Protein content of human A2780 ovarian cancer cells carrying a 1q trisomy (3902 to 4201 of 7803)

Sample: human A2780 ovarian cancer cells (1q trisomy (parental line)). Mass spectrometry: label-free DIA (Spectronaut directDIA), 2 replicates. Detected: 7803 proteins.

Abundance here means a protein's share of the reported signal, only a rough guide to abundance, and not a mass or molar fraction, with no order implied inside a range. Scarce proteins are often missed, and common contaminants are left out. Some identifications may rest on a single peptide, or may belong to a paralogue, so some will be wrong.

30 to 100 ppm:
Gene,Accession,Description
AAK1,Q2M2I8,AP2-associated protein kinase 1
ABCB7,O75027,"Iron-sulfur clusters transporter ABCB7, mitochondrial"
ABCC4,O15439,ATP-binding cassette sub-family C member 4
ACBD6,Q9BR61,Acyl-CoA-binding domain-containing protein 6
ACD,Q96AP0,Adrenocortical dysplasia protein homolog
ADAM15,Q13444,Disintegrin and metalloproteinase domain-containing protein 15
ALDH1A3,P47895,Retinaldehyde dehydrogenase 3
ALKBH6,Q3KRA9,Probable RNA/DNA demethylase ALKBH6
ANAPC15,P60006,Anaphase-promoting complex subunit 15
ANAPC2,Q9UJX6,Anaphase-promoting complex subunit 2
AP3S2,P59780,AP-3 complex subunit sigma-2
APLP2,Q06481,Amyloid beta precursor like protein 2
ARIH1,Q9Y4X5,E3 ubiquitin-protein ligase ARIH1
ARL2BP,Q9Y2Y0,ADP-ribosylation factor-like protein 2-binding protein
ARL6IP1,Q15041,ADP-ribosylation factor-like protein 6-interacting protein 1
ARMC10,Q8N2F6,Armadillo repeat-containing protein 10
ASB6,Q9NWX5,Ankyrin repeat and SOCS box protein 6
ASF1A,Q9Y294,Histone chaperone ASF1A
ASPSCR1,Q9BZE9,Tether containing UBX domain for GLUT4
BAG4,O95429,BAG family molecular chaperone regulator 4
BCL2L15,Q5TBC7,Bcl-2-like protein 15
BCS1L,Q9Y276,Mitochondrial chaperone BCS1
BIN1,O00499,Myc box-dependent-interacting protein 1
BLOC1S2,Q6QNY1,Biogenesis of lysosome-related organelles complex 1 subunit 2
BRCC3,P46736,Lys-63-specific deubiquitinase BRCC36
BRD2,P25440,Bromodomain-containing protein 2
C17orf75,Q9HAS0,Protein Njmu-R1
C1orf198,Q9H425,Uncharacterized protein C1orf198
C3orf33,Q6P1S2,Protein C3orf33
CAPN7,Q9Y6W3,Calpain-7
CCDC22,O60826,Coiled-coil domain-containing protein 22
CCDC32,Q9BV29,Coiled-coil domain-containing protein 32
CCM2,Q9BSQ5,Cerebral cavernous malformations 2 protein
CD276,Q5ZPR3,CD276 antigen
CD63,P08962,CD63 antigen
CD99,P14209,CD99 antigen
CDC42EP1,Q00587,Cdc42 effector protein 1
CDIPT,O14735,CDP-diacylglycerol--inositol 3-phosphatidyltransferase
CDK2AP1/CDK2AP2,O14519,Cyclin-dependent kinase 2-associated protein 1
CENPM,Q9NSP4,Centromere protein M
CEP43,O95684,Centrosomal protein 43
CFAP298,P57076,Cilia- and flagella-associated protein 298
CHAC2,Q8WUX2,Glutathione-specific gamma-glutamylcyclotransferase 2
CHST14,Q8NCH0,Carbohydrate sulfotransferase 14
CIAO2A,Q9H5X1,Cytosolic iron-sulfur assembly component 2A
CIT,O14578,Citron Rho-interacting kinase
CIZ1,Q9ULV3,Cip1-interacting zinc finger protein
CMSS1,Q9BQ75,Protein CMSS1
CMTR1,Q8N1G2,Cap-specific mRNA (nucleoside-2'-O-)-methyltransferase 1
COA3,Q9Y2R0,"Cytochrome c oxidase assembly factor 3 homolog, mitochondrial"
COG1,Q8WTW3,Conserved oligomeric Golgi complex subunit 1
COMMD8,Q9NX08,COMM domain-containing protein 8
CREB1,P16220,Cyclic AMP-responsive element-binding protein 1
CREBBP,Q92793,CREB-binding protein
CSRP1,P21291,Cysteine and glycine-rich protein 1
CTH,P32929,Cystathionine gamma-lyase
CUEDC2,Q9H467,CUE domain-containing protein 2
CUL7,Q14999,Cullin-7
CXorf38,Q8TB03,Uncharacterized protein CXorf38
CYSTM1,Q9H1C7,Cysteine-rich and transmembrane domain-containing protein 1
DHX33,Q9H6R0,ATP-dependent RNA helicase DHX33
DPH1,Q9BZG8,2-(3-amino-3-carboxypropyl)histidine synthase subunit 1
EBAG9,O00559,Receptor-binding cancer antigen expressed on SiSo cells
EHMT2,Q96KQ7,Histone-lysine N-methyltransferase EHMT2
EIF1AX,P47813,"Eukaryotic translation initiation factor 1A, X-chromosomal"
ELMO2,Q96JJ3,Engulfment and cell motility protein 2
ERC1,Q8IUD2,ELKS/Rab6-interacting/CAST family member 1
ERCC1,P07992,DNA excision repair protein ERCC-1
ERF,P50548,ETS domain-containing transcription factor ERF
ERI3,O43414,ERI1 exoribonuclease 3
ETFDH,Q16134,"Electron transfer flavoprotein-ubiquinone oxidoreductase, mitochondrial"
EXOC6,Q8TAG9,Exocyst complex component 6
FADD,Q13158,FAS-associated death domain protein
FAM177A1,Q8N128,Protein FAM177A1
FAM32A,Q9Y421,Protein FAM32A
FHL2,Q14192,Four and a half LIM domains protein 2
FKBP15,Q5T1M5,FK506-binding protein 15
FXN,Q16595,"Frataxin, mitochondrial"
GAA,P10253,Lysosomal alpha-glucosidase
GALNT6,Q8NCL4,Polypeptide N-acetylgalactosaminyltransferase 6
GALNT7,Q86SF2,N-acetylgalactosaminyltransferase 7
GATB,O75879,"Glutamyl-tRNA(Gln) amidotransferase subunit B, mitochondrial"
GATD1,Q8NB37,Glutamine amidotransferase-like class 1 domain-containing protein 1
GDAP1,Q8TB36,Ganglioside-induced differentiation-associated protein 1
GGCX,P38435,Vitamin K-dependent gamma-carboxylase
GGPS1,O95749,Geranylgeranyl pyrophosphate synthase
GNPAT,O15228,Dihydroxyacetone phosphate acyltransferase
GOLGA4,Q13439,Golgin subfamily A member 4
GOLPH3,Q9H4A6,Golgi phosphoprotein 3
GPATCH8,Q9UKJ3,G patch domain-containing protein 8
GSTZ1,O43708,Maleylacetoacetate isomerase
GTPBP6,O43824,Putative GTP-binding protein 6
GTSE1,Q9NYZ3,G2 and S phase-expressed protein 1
GYG2,O15488,Glycogenin-2
HMCES,Q96FZ2,Abasic site processing protein HMCES
ID3,Q02535,DNA-binding protein inhibitor ID-3
IFIT5,Q13325,Interferon-induced protein with tetratricopeptide repeats 5
INTS10,Q9NVR2,Integrator complex subunit 10
INTS7,Q9NVH2,Integrator complex subunit 7
INTS8,Q75QN2,Integrator complex subunit 8
ITPR1,Q14643,"Inositol 1,4,5-trisphosphate-gated calcium channel ITPR1"
ITSN1,Q15811,Intersectin-1
JUND,P17535,Transcription factor JunD
KAT14,Q9H8E8,Cysteine-rich protein 2-binding protein
KMT2A,Q03164,Histone-lysine N-methyltransferase 2A
KTI12,Q96EK9,Protein KTI12 homolog
LAMTOR2,Q9Y2Q5,Ragulator complex protein LAMTOR2
LGALSL,Q3ZCW2,Galectin-related protein
LGMN,Q99538,Legumain
LLGL1,Q15334,Lethal(2) giant larvae protein homolog 1
LPCAT4,Q643R3,Lysophospholipid acyltransferase LPCAT4
MAEA,Q7L5Y9,E3 ubiquitin-protein transferase MAEA
MAPK10,P53779,Mitogen-activated protein kinase 10
MARCKS,P29966,Myristoylated alanine-rich C-kinase substrate
MBLAC2,Q68D91,Acyl-coenzyme A thioesterase MBLAC2
MCM3AP,O60318,Germinal-center associated nuclear protein
MEF2D,Q14814,Myocyte-specific enhancer factor 2D
MFN1,Q8IWA4,Mitofusin-1
MGST1,P10620,Microsomal glutathione S-transferase 1
MICOS10,Q5TGZ0,MICOS complex subunit MIC10
MORC3,Q14149,MORC family CW-type zinc finger protein 3
MPHOSPH10,O00566,U3 small nucleolar ribonucleoprotein protein MPP10
MPHOSPH6,Q99547,M-phase phosphoprotein 6
MPV17L2,Q567V2,Mpv17-like protein 2
MRM1,Q6IN84,"rRNA methyltransferase 1, mitochondrial"
MRPL33,O75394,Large ribosomal subunit protein bL33m
MT-ND5,P03915,NADH-ubiquinone oxidoreductase chain 5
MTERF3,Q96E29,"Transcription termination factor 3, mitochondrial"
MTG1,Q9BT17,Mitochondrial ribosome-associated GTPase 1
NCAPD3,P42695,Condensin-2 complex subunit D3
NCAPH2,Q6IBW4,Condensin-2 complex subunit H2
NDE1,Q9NXR1,Nuclear distribution protein nudE homolog 1
NECAP2,Q9NVZ3,Adaptin ear-binding coat-associated protein 2
NFIA,Q12857,Nuclear factor 1 A-type
NFRKB,Q6P4R8,Nuclear factor related to kappa-B-binding protein
NISCH,Q9Y2I1,Nischarin
NOL3,O60936,Nucleolar protein 3
NOM1,Q5C9Z4,Nucleolar MIF4G domain-containing protein 1
NRF1,Q16656,Nuclear respiratory factor 1
NUDT16,Q96DE0,U8 snoRNA-decapping enzyme
OGFOD3,Q6PK18,2-oxoglutarate and iron-dependent oxygenase domain-containing protein 3
ORMDL2,Q53FV1,ORM1-like protein 2
OXR1,Q8N573,Oxidation resistance protein 1
PAPSS2,O95340,Bifunctional 3'-phosphoadenosine 5'-phosphosulfate synthase 2
PATZ1,Q9HBE1,"POZ-, AT hook-, and zinc finger-containing protein 1"
PCBP3,P57721,Poly(rC)-binding protein 3
PDXK,O00764,Pyridoxal kinase
PEX13,Q92968,Peroxisomal membrane protein PEX13
PFN3,P60673,Profilin-3
PHKB,Q93100,Phosphorylase b kinase regulatory subunit beta
PLA2G4A,P47712,Cytosolic phospholipase A2
PNPO,Q9NVS9,Pyridoxine-5'-phosphate oxidase
POMK,Q9H5K3,Protein O-mannose kinase
PPIL2,Q13356,RING-type E3 ubiquitin-protein ligase PPIL2
PPOX,P50336,Protoporphyrinogen oxidase
PPP2R5C,Q13362,Serine/threonine-protein phosphatase 2A 56 kDa regulatory subunit gamma isoform
PREPL,Q4J6C6,Prolyl endopeptidase-like
PRKAA1,Q13131,5'-AMP-activated protein kinase catalytic subunit alpha-1
PRPF39,Q86UA1,Pre-mRNA-processing factor 39
PRR11,Q96HE9,Proline-rich protein 11
PRRC2B,Q5JSZ5,Protein PRRC2B
PTBP2,Q9UKA9,Polypyrimidine tract-binding protein 2
PTPMT1,Q8WUK0,Phosphatidylglycerophosphatase and protein-tyrosine phosphatase 1
PTPN12,Q05209,Tyrosine-protein phosphatase non-receptor type 12
QTRT2,Q9H974,Queuine tRNA-ribosyltransferase accessory subunit 2
RALBP1,Q15311,RalA-binding protein 1
RAP2C,Q9Y3L5,Ras-related protein Rap-2c
RB1,P06400,Retinoblastoma-associated protein
RBM33,Q96EV2,RNA-binding protein 33
RECQL5,O94762,ATP-dependent DNA helicase Q5
RLIG1,Q8N999,RNA ligase 1
RLN1,P04808,Prorelaxin H1
RNF181,Q9P0P0,E3 ubiquitin-protein ligase RNF181
RNF213,Q63HN8,E3 ubiquitin-protein ligase RNF213
RPL26L1,Q9UNX3,Ribosomal protein uL24-like
RPP25L,Q8N5L8,Ribonuclease P protein subunit p25-like protein
RRAGA,Q7L523,Ras-related GTP-binding protein A
RRAS2,P62070,Ras-related protein R-Ras2
SAP130,Q9H0E3,Histone deacetylase complex subunit SAP130
SCLY,Q96I15,Selenocysteine lyase
SEMA4C,Q9C0C4,Semaphorin-4C
SERPING1,P05155,Plasma protease C1 inhibitor
SH2D4A,Q9H788,SH2 domain-containing protein 4A
SKP2,Q13309,S-phase kinase-associated protein 2
SLC12A4,Q9UP95,Solute carrier family 12 member 4
SLC20A1,Q8WUM9,Sodium-dependent phosphate transporter 1
SLC25A19,Q9HC21,Mitochondrial thiamine pyrophosphate carrier
SLC25A33,Q9BSK2,Solute carrier family 25 member 33
SLC38A1,Q9H2H9,Sodium-coupled neutral amino acid symporter 1
SMG8,Q8ND04,Nonsense-mediated mRNA decay factor SMG8
SMIM26,A0A096LP01,Small integral membrane protein 26
SNRNP27,Q8WVK2,U4/U6.U5 small nuclear ribonucleoprotein 27 kDa protein
SORT1,Q99523,Sortilin
SPPL2A,Q8TCT8,Signal peptide peptidase-like 2A
SQLE,Q14534,Squalene monooxygenase
SSH3,Q8TE77,Protein phosphatase Slingshot homolog 3
STX12,Q86Y82,Syntaxin-12
STX4,Q12846,Syntaxin-4
SUGP1,Q8IWZ8,SURP and G-patch domain-containing protein 1
SUN1,O94901,SUN domain-containing protein 1
TACO1,Q9BSH4,Translational activator of cytochrome c oxidase 1
TAF10,Q12962,Transcription initiation factor TFIID subunit 10
TARBP2,Q15633,RISC-loading complex subunit TARBP2
TATDN1,Q6P1N9,Deoxyribonuclease TATDN1
TELO2,Q9Y4R8,Telomere length regulation protein TEL2 homolog
TGFB1,P01137,Transforming growth factor beta-1 proprotein
THBS3,P49746,Thrombospondin-3
THG1L,Q9NWX6,Probable tRNA(His) guanylyltransferase
TIMM29,Q9BSF4,Mitochondrial import inner membrane translocase subunit Tim29
TLCD1,Q96CP7,TLC domain-containing protein 1
TMED2,Q15363,Transmembrane emp24 domain-containing protein 2
TMEM106B,Q9NUM4,Transmembrane protein 106B
TMEM9,Q9P0T7,Proton-transporting V-type ATPase complex assembly regulator TMEM9
TMF1,P82094,TATA element modulatory factor
TRIM24,O15164,Transcription intermediary factor 1-alpha
TSC2,P49815,Tuberin
TSC22D2,O75157,TSC22 domain family protein 2
TSR2,Q969E8,Pre-rRNA-processing protein TSR2 homolog
TTC19,Q6DKK2,"Tetratricopeptide repeat protein 19, mitochondrial"
TUBB8,Q3ZCM7,Tubulin beta-8 chain
UBE3C,Q15386,Ubiquitin-protein ligase E3C
UBL7,Q96S82,Ubiquitin-like protein 7
UBR7,Q8N806,Putative E3 ubiquitin-protein ligase UBR7
UQCC2,Q9BRT2,Ubiquinol-cytochrome c reductase complex assembly factor 2
UQCC3,Q6UW78,Ubiquinol-cytochrome-c reductase complex assembly factor 3
UQCC5,Q8WVI0,Ubiquinol-cytochrome c reductase complex assembly factor 5
URB2,Q14146,Unhealthy ribosome biogenesis protein 2 homolog
USP12/USP46,O75317,Ubiquitin carboxyl-terminal hydrolase 12
USP19,O94966,Ubiquitin carboxyl-terminal hydrolase 19
USP28,Q96RU2,Ubiquitin carboxyl-terminal hydrolase 28
VAMP8,Q9BV40,Vesicle-associated membrane protein 8
VPS13C,Q709C8,Intermembrane lipid transfer protein VPS13C
VPS35L,Q7Z3J2,VPS35 endosomal protein-sorting factor-like
VPS72,Q15906,Vacuolar protein sorting-associated protein 72 homolog
WDR48,Q8TAF3,WD repeat-containing protein 48
WDR70,Q9NW82,WD repeat-containing protein 70
XIAP,P98170,E3 ubiquitin-protein ligase XIAP
ZBTB25,P24278,Zinc finger and BTB domain-containing protein 25
ZDHHC5,Q9C0B5,Palmitoyltransferase ZDHHC5
ZFAND1,Q8TCF1,AN1-type zinc finger protein 1
ZFP91,Q96JP5,E3 ubiquitin-protein ligase ZFP91
ZFYVE16,Q7Z3T8,Zinc finger FYVE domain-containing protein 16
ZGPAT,Q8N5A5,Zinc finger CCCH-type with G patch domain-containing protein
ZNF217,O75362,Zinc finger protein 217

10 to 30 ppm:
Gene,Accession,Name
ANAPC4,Q9UJX5,Anaphase-promoting complex subunit 4
ARHGAP29,Q52LW3,Rho GTPase-activating protein 29
C9orf78,Q9NZ63,Splicing factor C9orf78
CDCA8,Q53HL2,Borealin
CDKAL1,Q5VV42,Threonylcarbamoyladenosine tRNA methylthiotransferase
COG5,Q9UP83,Conserved oligomeric Golgi complex subunit 5
CTSA,P10619,Lysosomal protective protein
DCTN5,Q9BTE1,Dynactin subunit 5
DNAJB12,Q9NXW2,DnaJ homolog subfamily B member 12
DOLPP1,Q86YN1,Dolichyldiphosphatase 1
EHHADH,Q08426,Peroxisomal bifunctional enzyme
EP400,Q96L91,E1A-binding protein p400
EPPK1,P58107,Epiplakin
FAM89A,Q96GI7,Protein FAM89A
FNBP1,Q96RU3,Formin-binding protein 1
GCLC,P48506,Glutamate--cysteine ligase catalytic subunit
GMDS,O60547,"GDP-mannose 4,6 dehydratase"
GOLGA3,Q08378,Golgin subfamily A member 3
GRK2,P25098,Beta-adrenergic receptor kinase 1
GSTM3,P21266,Glutathione S-transferase Mu 3
GTF2H3,Q13889,General transcription factor IIH subunit 3
HECTD3,Q5T447,E3 ubiquitin-protein ligase HECTD3
HELZ,P42694,Probable helicase with zinc finger domain
IDH3G,P51553,"Isocitrate dehydrogenase [NAD] subunit gamma, mitochondrial"
IFT27,Q9BW83,Intraflagellar transport protein 27 homolog
IMPACT,Q9P2X3,Protein IMPACT
INA,Q16352,Alpha-internexin
INTS12,Q96CB8,Integrator complex subunit 12
INTS2,Q9H0H0,Integrator complex subunit 2
ISYNA1,Q9NPH2,Inositol-3-phosphate synthase 1
LAMC2,Q13753,Laminin subunit gamma-2
MARS2,Q96GW9,"Methionine--tRNA ligase, mitochondrial"
MGAT3,Q09327,"Beta-1,4-mannosyl-glycoprotein 4-beta-N-acetylglucosaminyltransferase"
MYO9B,Q13459,Unconventional myosin-IXb
NOTCH2,Q04721,Neurogenic locus notch homolog protein 2
NR2C2AP,Q86WQ0,Nuclear receptor 2C2-associated protein
OSBPL11,Q9BXB4,Oxysterol-binding protein-related protein 11
PABPC4L,P0CB38,Polyadenylate-binding protein 4-like
PI4KA,P42356,Phosphatidylinositol 4-kinase alpha
PPP1R12C,Q9BZL4,Protein phosphatase 1 regulatory subunit 12C
PSEN1,P49768,Presenilin-1
PSMG4,Q5JS54,Proteasome assembly chaperone 4
PTGS2,P35354,Prostaglandin G/H synthase 2
RBIS,Q8N0T1,Ribosomal biogenesis factor
RIOK1,Q9BRS2,Serine/threonine-protein kinase RIO1
RPUSD3,Q6P087,Mitochondrial mRNA pseudouridine synthase RPUSD3
RTF2,Q9BY42,Replication termination factor 2
SDE2,Q6IQ49,Splicing regulator SDE2
SIRT3,Q9NTG7,"NAD-dependent protein deacetylase sirtuin-3, mitochondrial"
SIX1,Q15475,Homeobox protein SIX1
SMG9,Q9H0W8,Nonsense-mediated mRNA decay factor SMG9
SYVN1,Q86TM6,E3 ubiquitin-protein ligase synoviolin
TTC9C,Q8N5M4,Tetratricopeptide repeat protein 9C
VMP1,Q96GC9,Vacuole membrane protein 1
VTI1A,Q96AJ9,Vesicle transport through interaction with t-SNAREs homolog 1A
ZNF608,Q9ULD9,Zinc finger protein 608